== Tb927.5.4460 – Major vault protein, Trypanosoma brucei [Q57Z03] ==

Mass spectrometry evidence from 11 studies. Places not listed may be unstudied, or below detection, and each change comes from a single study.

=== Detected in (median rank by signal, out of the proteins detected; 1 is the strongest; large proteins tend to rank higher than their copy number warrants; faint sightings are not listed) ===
- bloodstream form; no. 410 of 3900 (1 study)
- bloodstream-form parasites (Trypanosoma brucei brucei with Mus musculus); no. 700 of 5300 (1 study)
- cultured cells; no. 620 of 3500 (7 studies, 260 to 1000)

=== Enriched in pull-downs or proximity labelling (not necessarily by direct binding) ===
- PABP1-TurboID pull-down vs untagged wild-type control [streptavidin pull-downs of biotinylated proteins from Trypanosoma brucei bloodstream-form cells]: quantified only in PABP1 bait (n=3)
- eYFP-MVP1 pull-down vs untagged parental control, Brij-36 low salt [anti-GFP pull-downs from procyclic-form Trypanosoma brucei brucei cells]: quantified only in eYFP-MVP1 (n=3)
- eYFP-MVP1 pull-down vs untagged parental control, Triton X-100 high salt [anti-GFP pull-downs from procyclic-form Trypanosoma brucei brucei cells]: quantified only in eYFP-MVP1 (n=3)
- eYFP-MVP1 pull-down vs untagged parental control, Triton X-100 low salt [anti-GFP pull-downs from procyclic-form Trypanosoma brucei brucei cells]: quantified only in eYFP-MVP1 (n=3)